**Sus scrofa ATP1A1, Sodium/potassium-transporting ATPase subunit alpha-1**

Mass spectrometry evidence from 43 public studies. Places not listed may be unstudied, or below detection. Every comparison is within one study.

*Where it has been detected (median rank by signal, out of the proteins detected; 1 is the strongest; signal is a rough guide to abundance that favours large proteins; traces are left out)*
* anterior pituitary cells; rank 19 of 6400 (1 study)
* kidney; rank 37 of 3300 (1 study)
* duodenum; rank 38 of 3500 (1 study)
* bladder urothelium; rank 16 of 490 (1 study)
* jejunum; rank 43 of 3500 (1 study)
* granulosa cells; rank 48 of 3700 (2 studies, 45 to 50)
* endometrium; rank 66 of 5100 (1 study)
* proximal colon; rank 56 of 3500 (1 study)
* pituitary gland; rank 79 of 6400 (1 study)
* glomerulus; rank 39 of 1400 (1 study)
* cecum; rank 64 of 3500 (1 study)
* right ventricle; rank 86 of 5000 (1 study)
* distal colon; rank 76 of 3200 (1 study)
* ileum; rank 84 of 3300 (1 study)
* left atrium; rank 120 of 5200 (1 study)
* left ventricle; rank 120 of 5000 (1 study)
* stomach pylorus; rank 97 of 3000 (1 study)
* right atrium; rank 140 of 5200 (1 study)
* jejunum; rank 71 of 1300 (1 study)
* pancreatic ductal organoids; rank 200 of 8300 (1 study)
* heart; rank 86 of 1400 (1 study)
* adenohypophysis; rank 140 of 2600 (1 study)
* jejunum (Sus scrofa domesticus with Porcine epidemic diarrhea virus); rank 100 of 1300 (1 study)
* cerebral cortex; rank 23 of 44 (1 study)
* IPEC-J2 cells (Sus scrofa with Salmonella enterica); rank 160 of 2100 (1 study)
* heart; rank 130 of 1300 (2 studies, 100 to 160)
* IPEC-J2 cells; rank 170 of 2000 (1 study)
* pancreas; rank 310 of 6500 (2 studies, 260 to 360)
* stomach fundus; rank 220 of 2400 (1 study)
* heart left ventricle; rank 230 of 2400 (2 studies, 190 to 260)
* lung; rank 310 of 2400 (1 study)
* maxillary alveolar bone; rank 130 of 430 (1 study)
* vocal fold; rank 260 of 1600 (1 study)
* peripheral blood mononuclear cells; rank 360 of 2800 (1 study)
* muscle satellite cells; rank 360 of 2700 (1 study)
* airway leukocytes; rank 360 of 2400 (1 study)
* fermented sausage (Sus scrofa with Lactococcus lactis); rank 320 of 1900 (1 study)
* breast; rank 350 of 2200 (1 study)
* liver; rank 470 of 3700 (2 studies, 410 to 530)
* lung lower lobe; rank 470 of 3200 (1 study)
* lung upper lobe; rank 470 of 2900 (1 study)
* longissimus dorsi muscle; rank 640 of 5100 (1 study)
* mandibular alveolar bone; rank 180 of 400 (1 study)
* liver; rank 390 of 1500 (1 study)
* lung; rank 700 of 4600 (1 study)
* skeletal muscle; rank 790 of 2600 (2 studies, 590 to 1000)
* skeletal muscle; rank 500 of 780 (1 study)
* oocytes; rank 790 of 1700 (1 study)
* small intestine submucosa; rank 860 of 1300 (1 study)
* artery; rank 1100 of 2100 (1 study)
* skeletal muscle (thigh); rank 1100 of 1700 (1 study)

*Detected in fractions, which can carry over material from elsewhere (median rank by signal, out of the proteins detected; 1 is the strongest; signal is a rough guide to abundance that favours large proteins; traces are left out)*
* gastric parietal cells, stimulation-associated vesicles; rank 3 of 2400 (1 study)
* gastric parietal cells, tubulovesicles; rank 7 of 2400 (1 study)
* liver, microsomes; rank 240 of 1600 (1 study)
* seminal plasma, extracellular vesicles; rank 270 of 1700 (3 studies, 270 to 470)
* kidney, cytosol; rank 270 of 1600 (1 study)
* liver, microsomes; rank 300 of 1800 (1 study)

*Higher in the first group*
* 6 months vs 0 months old, small-body Lijiang pigs — longissimus dorsi muscle of small-body Lijiang pigs — 3.1-fold (n=3)